# Protein abundance in Dysosmobacter welbionis J115T grown in YCFA medium with uridine [1-254 of 1019]

Dysosmobacter welbionis is an anaerobic, butyrate-producing bacterium from the human gut. Here the type strain J115T was grown in the rich YCFA medium supplemented with 40 mM uridine and harvested in exponential growth. Whole-cell lysates were prepared by sonication and analysed by label-free mass spectrometry.

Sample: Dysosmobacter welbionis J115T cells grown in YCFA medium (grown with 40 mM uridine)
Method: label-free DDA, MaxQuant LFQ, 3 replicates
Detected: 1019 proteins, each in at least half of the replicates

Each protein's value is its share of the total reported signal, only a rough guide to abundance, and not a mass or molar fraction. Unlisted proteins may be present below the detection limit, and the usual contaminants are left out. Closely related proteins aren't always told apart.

DW_02500_3-ketoacyl-CoA, thiolase (EC 2.3.1.16) @ Acetyl-CoA acetyltransferase (EC 2.3.1.9) — 11%
DW_02100_Pyruvate, dikinase (EC 2.7.9.1) — 6.2%
DW_03509_Butyryl-CoA, dehydrogenase (EC 1.3.99.2) — 5.4%
DW_02077_Pyruvate-flavodoxin, oxidoreductase (EC 1.2.7.-) — 3%
DW_02278_NAD-dependent, glyceraldehyde-3-phosphate dehydrogenase (EC 1.2.1.12) — 2.9%
DW_00051_Fructose-bisphosphate, aldolase class II (EC 4.1.2.13) — 2.7%
DW_03508_3-hydroxybutyryl-CoA, dehydrogenase (EC 1.1.1.157) — 2.5%
DW_03393_Translation, elongation factor Tu — 1.9%
DW_00624_NADP-specific, glutamate dehydrogenase (EC 1.4.1.4) — 1.5%
DW_03445_Pyruvate:ferredoxin, oxidoreductase, gamma subunit (EC 1.2.7.1) — 1.3%
DW_02477_Pyruvate, dehydrogenase E1 component beta subunit (EC 1.2.4.1) — 1.3%
DW_03021_Chitinase — 1.3%
DW_03742_Glutamate, synthase — 1.2%
DW_02019_4-hydroxybutanoyl-CoA, dehydratase (EC 4.2.1.-) / Vinylacetyl-CoA Delta-isomerase (EC 5.3.3.3) — 1.2%
DW_02480_2-hydroxy-3-oxopropionate, reductase (EC 1.1.1.60) — 1.1%
DW_01265_SSU, ribosomal protein S4p (S9e) — 1.1%
DW_02476_Acetoin, dehydrogenase E1 component alpha-subunit (EC 1.2.4.-) — 1%
DW_02605_Translation, elongation factor G-related protein — 0.97%
DW_00680_Phosphoserine, aminotransferase (EC 2.6.1.52) — 0.97%
DW_02368_DNA-binding, protein HBsu — 0.94%
DW_02016_Electron, transfer flavoprotein, alpha subunit — 0.86%
DW_00109_Translation, elongation factor Ts — 0.86%
DW_02043_Methionine, gamma-lyase (EC 4.4.1.11) — 0.84%
DW_02020_Acetyl-CoA:acetoacetyl-CoA, transferase, alpha subunit (EC 2.8.3.8) — 0.84%
DW_03386_DNA-directed, RNA polymerase beta subunit (EC 2.7.7.6) — 0.82%
DW_03390_SSU, ribosomal protein S7p (S5e) — 0.82%
DW_01291_LSU, ribosomal protein L2p (L8e) — 0.8%
DW_02018_Butyryl-CoA, dehydrogenase (EC 1.3.99.2) — 0.78%
DW_00052_6-phosphofructokinase — 0.76%
DW_02017_Electron, transfer flavoprotein, beta subunit — 0.76%
DW_01293_LSU, ribosomal protein L4p (L1e) — 0.68%
DW_01565_Heat, shock protein 60 family chaperone GroEL — 0.68%
DW_00681_D-3-phosphoglycerate, dehydrogenase (EC 1.1.1.95) — 0.66%
DW_01288_SSU, ribosomal protein S3p (S3e) — 0.63%
DW_00094_4-hydroxybutyrate, coenzyme A transferase — 0.6%
DW_01274_LSU, ribosomal protein L15p (L27Ae) — 0.6%
DW_03050_Epi-inositol, hydrolase (EC 3.7.1.-) — 0.58%
DW_03539_Cysteine, synthase (EC 2.5.1.47) — 0.57%
DW_02771_Pseudouridine, 5-phosphate glycosidase — 0.56%
DW_02021_3-hydroxybutyryl-CoA, dehydratase (EC 4.2.1.55) — 0.56%
DW_02862_Dihydrolipoamide, dehydrogenase of acetoin dehydrogenase (EC 1.8.1.4) — 0.55%
DW_00600_Transketolase, N-terminal section (EC 2.2.1.1) — 0.52%
DW_00345_Acetate, kinase (EC 2.7.2.1) — 0.51%
DW_01285_SSU, ribosomal protein S17p (S11e) — 0.49%
DW_02058_Enolase — 0.49%
DW_01267_SSU, ribosomal protein S13p (S18e) — 0.47%
DW_02702_LSU, ribosomal protein L13p (L13Ae) — 0.46%
DW_03051_Myo-inositol, 2-dehydrogenase (EC 1.1.1.18) — 0.43%
DW_01277_LSU, ribosomal protein L18p (L5e) — 0.41%
DW_02235_Methionyl-tRNA, synthetase (EC 6.1.1.10) — 0.41%
DW_01278_LSU, ribosomal protein L6p (L9e) — 0.4%
DW_03385_DNA-directed, RNA polymerase beta subunit (EC 2.7.7.6) — 0.4%
DW_03741_hydrogenase, subunit gamma related protein — 0.39%
DW_03392_Translation, elongation factor G — 0.39%
DW_03443_Pyruvate:ferredoxin, oxidoreductase, alpha subunit (EC 1.2.7.1) — 0.39%
DW_03389_SSU, ribosomal protein S12p (S23e) — 0.36%
DW_02334_Branched-chain, amino acid aminotransferase (EC 2.6.1.42) — 0.36%
DW_02490_Triosephosphate, isomerase (EC 5.3.1.1) — 0.36%
DW_01290_SSU, ribosomal protein S19p (S15e) — 0.35%
DW_03442_Pyruvate:ferredoxin, oxidoreductase, beta subunit (EC 1.2.7.1) — 0.34%
DW_03612_Glutamate, synthase — 0.33%
DW_01284_LSU, ribosomal protein L14p (L23e) — 0.32%
DW_02478_Dihydrolipoamide, acetyltransferase component of pyruvate dehydrogenase complex (EC 2.3.1.12) — 0.32%
DW_02859_Acetoin, dehydrogenase E1 component alpha-subunit (EC 1.2.4.-) — 0.31%
DW_03510_Electron, transfer flavoprotein, beta subunit — 0.31%
DW_02315_2-keto-3-deoxy-D-arabino-heptul, synthase I beta (EC 2.5.1.54) — 0.31%
DW_02148_SSU, ribosomal protein S15p (S13e) — 0.3%
DW_01275_LSU, ribosomal protein L30p (L7e) — 0.29%
DW_02860_Acetoin, dehydrogenase E1 component beta-subunit (EC 1.2.4.-) — 0.29%
DW_01282_LSU, ribosomal protein L5p (L11e) — 0.29%
DW_01276_SSU, ribosomal protein S5p (S2e) — 0.29%
DW_00235_Cell, division trigger factor (EC 5.2.1.8) — 0.28%
DW_03184_Phosphoenolpyruvate, carboxykinase — 0.28%
DW_03532_Ornithine, carbamoyltransferase (EC 2.1.3.3) — 0.27%
DW_02479_Dihydrolipoamide, dehydrogenase of acetoin dehydrogenase (EC 1.8.1.4) — 0.26%
DW_02772_Pseudouridine, kinase (EC 2.7.1.83) — 0.26%
DW_01226_Xylulose-5-phosphate, phosphoketolase (EC 4.1.2.9) @ Fructose-6-phosphate phosphoketolase (EC 4.1.2.22) — 0.26%
DW_01289_LSU, ribosomal protein L22p (L17e) — 0.26%
DW_01296_Prolyl-tRNA, synthetase (EC 6.1.1.15), archaeal/eukaryal type — 0.25%
DW_00239_Threonine, synthase (EC 4.2.3.1) — 0.25%
DW_00569_Phosphomannomutase — 0.25%
DW_02056_Phosphate, acetyltransferase (EC 2.3.1.8) — 0.25%
DW_00095_4-hydroxybutyrate, coenzyme A transferase — 0.25%
DW_00110_SSU, ribosomal protein S2p (SAe) — 0.24%
DW_00096_SSU, ribosomal protein S1p — 0.24%
DW_03340_Dihydropyrimidinase — 0.23%
DW_01263_LSU, ribosomal protein L17p — 0.23%
DW_00228_Ribosome, recycling factor — 0.22%
DW_01266_SSU, ribosomal protein S11p (S14e) — 0.22%
DW_01802_N-acyl-L-amino, acid amidohydrolase (EC 3.5.1.14) — 0.22%
DW_03613_SsnA — 0.22%
DW_00117_Glutaminyl-tRNA, synthetase (EC 6.1.1.18) — 0.21%
DW_00716_Phosphoenolpyruvate-dihydroxyac, phosphotransferase (EC 2.7.1.121), dihydroxyacetone binding subunit DhaK — 0.21%
DW_02701_SSU, ribosomal protein S9p (S16e) — 0.21%
DW_01279_SSU, ribosomal protein S8p (S15Ae) — 0.21%
DW_02332_2-oxoglutarate, oxidoreductase, beta subunit (EC 1.2.7.3) — 0.21%
DW_03559_LSU, ribosomal protein L1p (L10Ae) — 0.2%
DW_00247_LSU, ribosomal protein L19p — 0.19%
DW_02208_DNA, gyrase subunit A (EC 5.99.1.3) — 0.19%
DW_03544_Adenine, phosphoribosyltransferase (EC 2.4.2.7) — 0.19%
DW_02181_Aspartyl-tRNA, synthetase (EC 6.1.1.12) @ Aspartyl-tRNA(Asn) synthetase (EC 6.1.1.23) — 0.18%
DW_02440_Predicted, cell-wall-anchored protein SasA (LPXTG motif) — 0.18%
DW_00635_Translation, elongation factor P — 0.18%
DW_01292_LSU, ribosomal protein L23p (L23Ae) — 0.18%
DW_01985_Transcription, termination protein NusA — 0.17%
DW_01294_LSU, ribosomal protein L3p (L3e) — 0.17%
DW_02157_Isoleucyl-tRNA, synthetase (EC 6.1.1.5) — 0.17%
DW_03384_DNA-directed, RNA polymerase beta subunit (EC 2.7.7.6) — 0.16%
DW_03391_Translation, elongation factor G — 0.16%
DW_03586_Homoserine, dehydrogenase (EC 1.1.1.3) — 0.16%
DW_00602_Alcohol, dehydrogenase (EC 1.1.1.1) — 0.16%
DW_03848_HPr, kinase/phosphorylase (EC 2.7.1.-) (EC 2.7.4.-) — 0.16%
DW_00354_LSU, ribosomal protein L27p — 0.16%
DW_03157_Altronate, dehydratase (EC 4.2.1.7) — 0.15%
DW_02373_Ribosomal, subunit interface protein — 0.15%
DW_00665_Gamma-glutamyl, phosphate reductase (EC 1.2.1.41) — 0.14%
DW_03504_LSU, ribosomal protein L20p — 0.14%
DW_02228_SSU, ribosomal protein S18p @ SSU ribosomal protein S18p, zinc-dependent — 0.13%
DW_02201_DNA, polymerase III beta subunit (EC 2.7.7.7) — 0.13%
DW_03073_Inosine-5'-monophosphate, DW_03073_Inosine-5-monophosphate dehydrogenase (EC 1.1.1.205) — 0.13%
DW_00601_Transketolase, C-terminal section (EC 2.2.1.1) — 0.12%
DW_02492_Phosphoglycerate, kinase (EC 2.7.2.3) — 0.12%
DW_01317_Glycogen, biosynthesis protein GlgD, glucose-1-phosphate adenylyltransferase family — 0.12%
DW_03734_RNA, polymerase sigma factor RpoD — 0.12%
DW_00166_Serine, hydroxymethyltransferase (EC 2.1.2.1) — 0.12%
DW_01318_Glucose-1-phosphate, adenylyltransferase (EC 2.7.7.27) — 0.12%
DW_02898_Arginyl-tRNA, synthetase (EC 6.1.1.19) — 0.12%
DW_01283_LSU, ribosomal protein L24p (L26e) — 0.12%
DW_02861_Dihydrolipoamide, acetyltransferase component of pyruvate dehydrogenase complex (EC 2.3.1.12) — 0.12%
DW_00669_5'-nucleotidase, DW_00669_5-nucleotidase (EC 3.1.3.5) — 0.12%
DW_02238_SSU, ribosomal protein S20p — 0.11%
DW_01512_Chaperone, protein DnaK — 0.11%
DW_01295_SSU, ribosomal protein S10p (S20e) — 0.1%
DW_01307_Pyruvate, carboxylase (EC 6.4.1.1) — 0.1%
DW_02274_Ferredoxin, 3 fused to uncharacterized domain — 0.1%
DW_03417_Aspartate, aminotransferase (EC 2.6.1.1) — 0.1%
DW_03088_Ribonucleotide, reductase of class III (anaerobic), large subunit (EC 1.17.4.2) — 0.099%
DW_02977_Tellurium, resistance protein TerD — 0.099%
DW_03377_Metallo-beta-lactamase, family protein, RNA-specific — 0.098%
DW_03533_Acetylornithine, deacetylase (EC 3.5.1.16) — 0.098%
DW_00045_UDP-N-acetylglucosamine, 2-epimerase (EC 5.1.3.14) — 0.097%
DW_03375_Protein, export cytoplasm protein SecA ATPase RNA helicase (TC 3.A.5.1.1) — 0.097%
DW_02970_2, reductase — 0.096%
DW_02193_RNA-binding, protein Jag — 0.095%
DW_03845_Glutamyl-tRNA, synthetase (EC 6.1.1.17) @ Glutamyl-tRNA(Gln) synthetase (EC 6.1.1.24) — 0.094%
DW_03542_Threonine, synthase (EC 4.2.3.1) — 0.094%
DW_02192_Glycyl-tRNA, synthetase (EC 6.1.1.14) — 0.093%
DW_02618_Deoxyribose-phosphate, aldolase (EC 4.1.2.4) — 0.089%
DW_03698_FIG00646894:, hypothetical protein — 0.087%
DW_01988_Translation, initiation factor 2 — 0.087%
DW_00692_Adenine, deaminase (EC 3.5.4.2) — 0.085%
DW_02601_L-lactate, dehydrogenase (EC 1.1.2.3) — 0.083%
DW_01923_GMP, synthase [glutamine-hydrolyzing] (EC 6.3.5.2) — 0.082%
DW_00352_LSU, ribosomal protein L21p — 0.082%
DW_03943_ABC, transporter ATP-binding protein uup — 0.081%
DW_02783_Gluconate, kinase, PFKB family — 0.081%
DW_02030_Ribose, ABC transport system, ATP-binding protein RbsA (TC 3.A.1.2.1) — 0.08%
DW_00603_hypothetical — 0.079%
DW_03944_NAD(FAD)-utilizing, dehydrogenase — 0.079%
DW_03935_Aspartate-semialdehyde, dehydrogenase (EC 1.2.1.11) — 0.079%
DW_02147_Polyribonucleotide, nucleotidyltransferase (EC 2.7.7.8) — 0.079%
DW_00622_NAD-reducing, hydrogenase subunit HoxF (EC 1.12.1.2) — 0.078%
DW_00667_Pyrroline-5-carboxylate, reductase (EC 1.5.1.2) — 0.078%
DW_02609_Rubrerythrin — 0.074%
DW_01468_Pyridine, nucleotide-disulfide oxidoreductase — 0.074%
DW_01362_Methylthioribose-1-phosphate, isomerase (EC 5.3.1.23) — 0.073%
DW_03213_Molybdenum, cofactor biosynthesis protein MoaC — 0.071%
DW_03374_Protein, export cytoplasm protein SecA ATPase RNA helicase (TC 3.A.5.1.1) — 0.07%
DW_02619_Purine, nucleoside phosphorylase (EC 2.4.2.1) — 0.069%
DW_03402_Lysyl-tRNA, synthetase (class II) (EC 6.1.1.6) — 0.069%
DW_02824_NADH-dependent, butanol dehydrogenase A (EC 1.1.1.-) — 0.068%
DW_00640_Leucyl-tRNA, synthetase (EC 6.1.1.4) — 0.068%
DW_00017_Valyl-tRNA, synthetase (EC 6.1.1.9) — 0.067%
DW_03903_Phosphoglucosamine, mutase (EC 5.4.2.10) — 0.067%
DW_00331_S-adenosylmethionine, synthetase (EC 2.5.1.6) — 0.065%
DW_03524_FIG009210:, peptidase, M16 family — 0.064%
DW_01393_Threonine, dehydratase (EC 4.3.1.19) — 0.064%
DW_00715_Autoinducer, 2 (AI-2) aldolase LsrF (EC 4.2.1.-) — 0.064%
DW_03619_Uracil, phosphoribosyltransferase (EC 2.4.2.9) — 0.064%
DW_03843_Aspartate--ammonia, ligase (EC 6.3.1.1) — 0.063%
DW_00691_flavin, reductase domain protein, FMN-binding — 0.063%
DW_02363_Uridine, kinase (EC 2.7.1.48) — 0.062%
DW_01804_N-acetyl-L, deacetylase (EC 3.5.1.47) — 0.061%
DW_02969_2, reductase — 0.061%
DW_01137_DNA-binding, protein HBsu — 0.06%
DW_00591_Aspartate, transaminase (EC 2.6.1.1) — 0.059%
DW_00638_SSU, ribosomal protein S21p — 0.057%
DW_02173_Seryl-tRNA, synthetase (EC 6.1.1.11) — 0.056%
DW_03850_UDP-N-acetylenolpyruvoylglucosa, reductase (EC 1.1.1.158) — 0.055%
DW_02980_Toxic, anion resistance protein TelA — 0.055%
DW_02827_D-3-phosphoglycerate, dehydrogenase (EC 1.1.1.95) — 0.054%
DW_00234_ATP-dependent, Clp protease proteolytic subunit (EC 3.4.21.92) — 0.054%
DW_03134_Ribonucleotide, reductase of class III (anaerobic), large subunit (EC 1.17.4.2) — 0.054%
DW_03771_hypothetical — 0.054%
DW_01799_N-acyl-L-amino, acid amidohydrolase (EC 3.5.1.14) — 0.054%
DW_00714_Autoinducer, 2 (AI-2) aldolase LsrF (EC 4.2.1.-) — 0.054%
DW_00650_FIG004454:, RNA binding protein — 0.053%
DW_01508_Ribose, 5-phosphate isomerase B (EC 5.3.1.6) — 0.053%
DW_03084_Transcriptional, regulator in cluster with Zn-dependent hydrolase — 0.053%
DW_03696_Probable, M18-family aminopeptidase 1 (EC 3.4.11.-) — 0.052%
DW_00677_Alpha/beta, superfamily hydrolase — 0.052%
DW_03077_IMP, cyclohydrolase (EC 3.5.4.10) / Phosphoribosylaminoimidazolecarboxamide formyltransferase (EC 2.1.2.3) — 0.052%
DW_03493_Glucosamine--fructose-6-phospha, aminotransferase [isomerizing] (EC 2.6.1.16) — 0.05%
DW_03036_UDP-glucose, dehydrogenase (EC 1.1.1.22) — 0.05%
DW_03840_V-type, ATP synthase subunit B (EC 3.6.3.14) — 0.049%
DW_01264_DNA-directed, RNA polymerase alpha subunit (EC 2.7.7.6) — 0.049%
DW_03839_V-type, ATP synthase subunit A (EC 3.6.3.14) — 0.047%
DW_02333_2-oxoglutarate, oxidoreductase, gamma subunit (EC 1.2.7.3) — 0.047%
DW_00081_Protein — 0.047%
DW_01337_Rubrerythrin — 0.046%
DW_00670_Dihydropyrimidinase — 0.046%
DW_01281_SSU, ribosomal protein S14p (S29e) @ SSU ribosomal protein S14p (S29e), zinc-dependent — 0.046%
DW_02320_Chorismate, mutase I (EC 5.4.99.5) / Prephenate dehydratase (EC 4.2.1.51) — 0.046%
DW_00202_Glycerol-3-phosphate, dehydrogenase — 0.046%
DW_02849_Threonyl-tRNA, synthetase (EC 6.1.1.3) — 0.045%
DW_01545_LSU, ribosomal protein L9p — 0.045%
DW_02868_3-oxoacyl-[acyl-carrier, protein] reductase (EC 1.1.1.100) — 0.045%
DW_03920_DNA, ligase (EC 6.5.1.2) — 0.044%
DW_01350_Histidinol-phosphate, aminotransferase (EC 2.6.1.9) — 0.044%
DW_02039_Formate--tetrahydrofolate, ligase (EC 6.3.4.3) — 0.044%
DW_01309_DEAD-box, ATP-dependent RNA helicase CshA (EC 3.6.4.13) — 0.043%
DW_02745_O-acetylhomoserine, sulfhydrylase (EC 2.5.1.49) / O-succinylhomoserine sulfhydrylase (EC 2.5.1.48) — 0.043%
DW_03558_LSU, ribosomal protein L11p (L12e) — 0.043%
DW_03695_TsaC, protein (YrdC domain) required for threonylcarbamoyladenosine t(6)A37 modification in tRNA — 0.043%
DW_02164_Deoxyuridine, 5-triphosphate nucleotidohydrolase (EC 3.6.1.23) — 0.043%
DW_03172_Xanthine, dehydrogenase, molybdenum binding subunit (EC 1.17.1.4) — 0.043%
DW_02236_Exodeoxyribonuclease — 0.042%
DW_00281_CRISPR-associated, protein, Csd2/Csh2 family — 0.042%
DW_00024_aminopeptidase — 0.042%
DW_02329_2-oxoglutarate, oxidoreductase, delta subunit, putative (EC 1.2.7.3) — 0.041%
DW_03484_Alanine, racemase (EC 5.1.1.1) — 0.041%
DW_00630_Nicotinate, phosphoribosyltransferase (EC 2.4.2.11) — 0.041%
DW_00616_Arsenate, reductase (EC 1.20.4.1) — 0.041%
DW_01939_Citrate, synthase (si) (EC 2.3.3.1) — 0.04%
DW_01287_LSU, ribosomal protein L16p (L10e) — 0.04%
DW_02744_O-acetylhomoserine, sulfhydrylase (EC 2.5.1.49) / O-succinylhomoserine sulfhydrylase (EC 2.5.1.48) — 0.04%
DW_00699_Putative, enzyme — 0.04%
DW_02496_Ribose-phosphate, pyrophosphokinase (EC 2.7.6.1) — 0.039%
DW_02319_Chorismate, synthase (EC 4.2.3.5) — 0.039%
DW_03502_Translation, initiation factor 3 — 0.039%
DW_00590_Aspartate, transaminase (EC 2.6.1.1) — 0.039%
DW_03887_Preprotein, translocase subunit YajC (TC 3.A.5.1.1) — 0.038%
DW_00419_hypothetical — 0.038%
DW_01551_Ribonuclease, J2 (endoribonuclease in RNA processing) — 0.037%
DW_03082_Phosphoribosylaminoimidazole-su, synthase (EC 6.3.2.6) — 0.037%
DW_03704_hypothetical — 0.037%
DW_03078_FIG00647012:, hypothetical protein — 0.036%
DW_02331_2-oxoglutarate, oxidoreductase, alpha subunit (EC 1.2.7.3) — 0.036%
DW_01361_Purine, nucleoside phosphorylase (EC 2.4.2.1) — 0.036%
DW_01991_Ribosome-binding, factor A — 0.035%
DW_00678_Alanine, racemase (EC 5.1.1.1) — 0.035%
DW_02330_2-oxoglutarate, oxidoreductase, alpha subunit (EC 1.2.7.3) — 0.035%
DW_01268_LSU, ribosomal protein L36p — 0.035%
DW_03206_Molybdenum, cofactor biosynthesis protein MoaB — 0.035%

Enzymes of butyrate formation dominate the top of the list, including acetyl-CoA acetyltransferase, butyryl-CoA dehydrogenase, 3-hydroxybutyryl-CoA dehydrogenase and 4-hydroxybutanoyl-CoA dehydratase, alongside glycolytic enzymes and pyruvate-ferredoxin oxidoreductase typical of a strict anaerobe. Ribosomal proteins, elongation factors Tu and Ts and an elongation factor G-related protein fill much of the rest.